Rattus norvegicus Mark2 – Serine/threonine-protein kinase MARK2

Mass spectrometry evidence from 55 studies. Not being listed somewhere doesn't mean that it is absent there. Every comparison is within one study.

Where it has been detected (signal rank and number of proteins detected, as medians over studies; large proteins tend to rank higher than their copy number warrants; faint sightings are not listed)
lateral septum  #750 of 3800 (1 study)
INS-1E cells  #1100 of 6300 (2 studies, 830 to 1300)
spermatocytes  #940 of 4300 (1 study)
frontal cortex  #1200 of 5800 (2 studies, 840 to 1600)
nucleus accumbens  #1300 of 5900 (2 studies, 1100 to 1600)
cardiomyocytes  #1000 of 3500 (2 studies, 450 to 1700)
INS-1 832/13 cells  #1000 of 3200 (1 study)
hippocampus  #1200 of 4400 (9 studies, middle half 1100 to 1400)
spermatids  #1200 of 4200 (1 study)
cerebellum molecular layer  #1400 of 5100 (1 study)
neocortex  #1100 of 3300 (1 study)
medial amygdala  #1300 of 4500 (1 study)
medial prefrontal cortex  #1400 of 4500 (1 study)
Sertoli cells  #1400 of 4400 (1 study)
cerebellar white matter  #1700 of 4900 (1 study)
spinal cord  #2000 of 6200 (3 studies, 1000 to 2800)
INS-1 cells  #1900 of 5000 (1 study)
neurointermediate lobe of pituitary  #2300 of 7400 (2 studies, 1800 to 2700)
brain  #1600 of 3300 (6 studies, 1300 to 2200)
cerebral cortex  #1800 of 3900 (1 study)
R28 cells  #2000 of 4200 (1 study)
heart primordium  #2700 of 7200 (1 study)
lung  #2800 of 7600 (2 studies, 2600 to 3000)
heart  #2600 of 6500 (2 studies, 2400 to 2900)
kidney tubules  #2500 of 5900 (1 study)
NR8383 cells  #2600 of 6000 (1 study)
kidney  #2900 of 7300 (3 studies, 2700 to 3400)
glomerulus  #2700 of 6200 (1 study)
testis  #2200 of 4200 (2 studies, 1900 to 2600)
primitive heart tube  #2900 of 7100 (1 study)
submandibular gland  #2400 of 4700 (1 study)
cortical neurons  #2500 of 4700 (1 study)
bone marrow mesenchymal stromal cells  #3100 of 7300 (1 study)
prostate  #2300 of 3900 (1 study)
right atrium  #3000 of 5700 (1 study)
left atrium  #3100 of 5600 (1 study)
right ventricle  #3000 of 5300 (1 study)
cultured neuronal cells  #3300 of 6300 (1 study)
left ventricle  #3100 of 5400 (1 study)
thymus  #2600 of 3800 (1 study)
trigeminal ganglion  #3100 of 4800 (1 study)

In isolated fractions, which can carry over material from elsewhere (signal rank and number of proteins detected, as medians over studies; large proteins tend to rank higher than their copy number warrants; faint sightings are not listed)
striatum, membranes  #270 of 2400 (1 study)
INS-1E cells, nucleus  #700 of 9300 (1 study)
prefrontal cortex, synaptosomes  #340 of 1800 (1 study)
brain, synaptic vesicles  #440 of 2300 (2 studies, 380 to 490)
INS-1E cells, membranes  #900 of 9300 (1 study)
frontal cortex, synaptosomes  #830 of 6700 (1 study)
INS-1E cells, cytoplasm  #1500 of 6800 (1 study)

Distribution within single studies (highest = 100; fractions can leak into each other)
fractions of INS-1E cells: nucleus 100, membranes 44, whole 29, cytoplasm 25

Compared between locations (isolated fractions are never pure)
Rattus norvegicus brain | synaptic vesicle fraction vs synaptosome fraction | 2.5-fold higher (n=3)
Rattus norvegicus INS-1E cells | nucleus vs total lysate | 3.2-fold higher (n=3)
Rattus norvegicus | liver vs brain | 12-fold lower (n=8, technical repeats)
Rattus norvegicus | testis vs kidney | 1.8-fold higher (n=4)

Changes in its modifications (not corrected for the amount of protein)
S390 phosphorylation (O08679): differentiated rat L6 myotubes | aripiprazole vs untreated | 1.5-fold lower (n=4)
S390 phosphorylation (O08679): differentiated rat L6 myotubes | thapsigargin vs untreated | 1.8-fold lower (n=4)
S390 phosphorylation (O08679): differentiated rat L6 myotubes | hyperosmotic stress vs untreated | 2.9-fold lower (n=3)
S562 phosphorylation (O08679): differentiated rat L6 myotubes | hyperosmotic stress vs untreated | 1.6-fold higher (n=3)